Protein abundance in Escherichia coli K-12 lacking adenylate cyclase and cAMP phosphodiesterase, grown on glucose without added cAMP [1-308 of 617]

This strain of E. coli K-12 has both adenylate cyclase (cyaA) and cAMP phosphodiesterase (cpdA) deleted, so it can neither make nor break down cyclic AMP, and its internal cAMP level is set by what is added to the medium. With no cAMP supplied, the transcription factor Crp, which needs cAMP to activate many catabolic and carbon-uptake genes, stays largely inactive. Cells were grown in glucose minimal medium and their proteins were identified by shotgun LC-MS/MS, with a 15N-labelled reference culture of the same strain mixed in for quantification.

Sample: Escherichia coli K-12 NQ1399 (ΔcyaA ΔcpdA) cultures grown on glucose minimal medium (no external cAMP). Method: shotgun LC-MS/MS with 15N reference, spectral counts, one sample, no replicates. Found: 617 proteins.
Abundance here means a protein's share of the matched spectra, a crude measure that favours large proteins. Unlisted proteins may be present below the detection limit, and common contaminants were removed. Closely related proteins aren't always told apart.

tufA/tufB: 2.7%; gltB: 2%; ompA: 1.1%; metE: 1.1%; rpoB: 1.1%; rpoC: 1.1%; ACON2_ECOLI: 1.1%; icd: 1.1%; thrA: 1%; fusA: 1%; cysK: 1%; rpsA: 0.9%; ompC: 0.89%; groEL: 0.85%; atpD: 0.81%; aceE: 0.79%; dnaK: 0.79%; pflB: 0.76%; tig: 0.73%.
mdh: 0.72%; talB: 0.69%; pgk: 0.69%; serC: 0.64%; guaB: 0.6%; ilvC: 0.59%; eno: 0.58%; lpdA: 0.58%; thrC: 0.55%; ppc: 0.55%; carB: 0.55%; atpA: 0.54%; glyA: 0.53%; ahpC: 0.52%; gltD: 0.51%; aspC: 0.5%; purL: 0.5%; gapA: 0.5%; ppsA: 0.5%.
adhE: 0.47%; guaA: 0.46%; aceF: 0.44%; metQ: 0.43%; pheT: 0.42%; katG: 0.41%; rplI: 0.41%; clpB: 0.4%; livJ: 0.39%; fbaA: 0.38%; rplE: 0.38%; rpoA: 0.38%; prs: 0.38%; ileS: 0.38%; infB: 0.38%; tpx: 0.37%; ompX: 0.37%; tsf: 0.36%; fabI: 0.36%.
metK: 0.36%; ptsI: 0.36%; alaS: 0.36%; fbaB: 0.35%; gnd: 0.35%; ftsZ: 0.35%; rplA: 0.34%; pykF: 0.34%; crr: 0.33%; asd: 0.33%; rpsG: 0.32%; leuC: 0.32%; serA: 0.31%; rplB: 0.3%; glmS: 0.3%; rpsC: 0.3%; iscS: 0.3%; degP: 0.3%; tktA: 0.3%.
gltA: 0.29%; glyS: 0.29%; aroG: 0.29%; groES: 0.29%; gpmA: 0.29%; luxS: 0.28%; hupA: 0.28%; purA: 0.28%; TYPA_ECOLI: 0.28%; lysC: 0.27%; hns: 0.27%; ompT: 0.27%; dps: 0.26%; proS: 0.26%; tolC: 0.26%; asnS: 0.26%; pnp: 0.25%; katE: 0.25%; leuA: 0.25%.
rpsD: 0.25%; leuS: 0.25%; trxA: 0.25%; ftsH: 0.24%; arcA: 0.24%; mreB: 0.24%; rplV: 0.24%; rpsB: 0.24%; bcp: 0.24%; purC: 0.23%; gadA/gadB: 0.23%; nuoG: 0.23%; lpp: 0.23%; rplF: 0.23%; rplO: 0.23%; trxB: 0.23%; metG: 0.23%; sodA: 0.23%; hldD: 0.22%.
dapD: 0.22%; sucC: 0.22%; nusA: 0.22%; valS: 0.22%; pal: 0.21%; pta: 0.21%; pykA: 0.21%; accA: 0.21%; yqhD: 0.21%; pepN: 0.21%; hdeB: 0.21%; rpsI: 0.21%; dppA: 0.21%; cspC: 0.21%; osmY: 0.21%; aspS: 0.2%; tpiA: 0.2%; frr: 0.2%; osmC: 0.2%.
rplX: 0.2%; leuD: 0.2%; leuB: 0.2%; fkpA: 0.2%; cusA: 0.2%; rplD: 0.2%; cusB: 0.2%; bamA: 0.2%; tyrB: 0.2%; rpsM: 0.19%; rpsJ: 0.19%; fabB: 0.19%; crp: 0.19%; slyD: 0.18%; rplJ: 0.18%; rplM: 0.18%; pepB: 0.18%; hdeA: 0.18%; rplY: 0.18%.
sucA: 0.18%; adk: 0.17%; acrA: 0.17%; ihfA: 0.17%; hisC: 0.17%; purB: 0.17%; rpsH: 0.17%; kdsA: 0.17%; pntA: 0.17%; uspA: 0.17%; yajQ: 0.17%; rne: 0.17%; gyrA: 0.17%; cusC: 0.17%; pepA: 0.17%; purH: 0.17%; tktB: 0.17%; hisS: 0.17%; grxD: 0.17%.
rpsE: 0.17%; aceA: 0.17%; pyrG: 0.17%; gdhA: 0.17%; NIFU_ECOLI: 0.16%; rpsF: 0.16%; pgi: 0.16%; rpsK: 0.16%; galU: 0.16%; hisB: 0.16%; rplK: 0.16%; wrbA: 0.16%; glnH: 0.16%; nadE: 0.16%; rplC: 0.16%; zwf: 0.16%; argG: 0.15%; talA: 0.15%; pyrC: 0.15%.
rpsP: 0.15%; hisA: 0.15%; nfuA: 0.15%; ppa: 0.15%; minD: 0.15%; ygfZ: 0.15%; recA: 0.15%; yeaG: 0.15%; rho: 0.15%; hflK: 0.15%; gor: 0.15%; fabH: 0.15%; can: 0.14%; ycaC: 0.14%; YGAU_ECOLI: 0.14%; rplP: 0.14%; proA: 0.14%; ilvI: 0.14%; nuoC: 0.14%.
aroA: 0.14%; yncE: 0.14%; bamB: 0.14%; GLNA_ECOLI: 0.14%; ydgH: 0.13%; ppiB: 0.13%; dapA: 0.13%; slyB: 0.13%; uspE: 0.13%; stpA: 0.13%; degQ: 0.13%; K6PF2_ECOLI: 0.13%; trpS: 0.13%; argD: 0.13%; cysN: 0.13%; rpsS: 0.13%; rpoZ: 0.13%; rpiA: 0.13%; YIFE_ECOLI: 0.13%.
efp: 0.12%; acrB: 0.12%; otsA: 0.12%; yggX: 0.12%; mscS: 0.12%; gstA: 0.12%; gltX: 0.12%; hisJ: 0.12%; gyrB: 0.12%; cysI: 0.12%; potF: 0.12%; skp: 0.12%; deoB: 0.12%; tolB: 0.12%; clpX: 0.12%; yahK: 0.12%; sucD: 0.12%; rplL: 0.12%; secB: 0.11%.
hisG: 0.11%; cysJ: 0.11%; rplS: 0.11%; bfr: 0.11%; hldE: 0.11%; ompF: 0.11%; traT: 0.11%; metC: 0.11%; pntB: 0.11%; fabG: 0.11%; GTPC1_ECOLI: 0.11%; bamC: 0.11%; nrdA: 0.11%; fldA: 0.11%; ptsH: 0.1%; panC: 0.1%; murA: 0.1%; eda: 0.1%; rpsT: 0.1%.
rplQ: 0.1%; folE: 0.1%; hisD: 0.1%; rpmC: 0.1%; gshB: 0.1%; cspE: 0.1%; ghrB: 0.1%; purM: 0.1%; sucB: 0.1%; tyrS: 0.1%; yaeH: 0.1%; copA: 0.1%; fklB: 0.1%; accC: 0.096%; hemL: 0.096%; ydfG: 0.096%; ACON1_ECOLI: 0.096%; pgm: 0.096%; hupB: 0.096%.
nusG: 0.096%; rplN: 0.096%; sspA: 0.096%; lysS: 0.096%; fabZ: 0.096%; grxC: 0.096%; sodB: 0.096%; atpF: 0.096%; lon: 0.096%; rpmF: 0.096%; serS: 0.096%; ispG: 0.096%; fabF: 0.096%; murE: 0.096%; yggE: 0.096%; gss: 0.096%; slp: 0.096%; pgl: 0.096%; fur: 0.087%.
dcrB: 0.087%; infC: 0.087%; ivy: 0.087%; carA: 0.087%.

Biosynthetic enzymes rank near the top next to translation factors and RNA polymerase: glutamate synthase (GltB, GltD), methionine synthase MetE, aspartokinase/homoserine dehydrogenase ThrA and cysteine synthase CysK. This pattern is expected for cells making all their amino acids from glucose and ammonium, with Crp-driven catabolism switched down. Values are each protein's share of all spectral counts in the sample, not absolute amounts, and spectral counts give only a rough measure of abundance. Because the sample was mixed with a 15N-labelled reference from the same strain grown at other cAMP levels, some counts may come from that reference.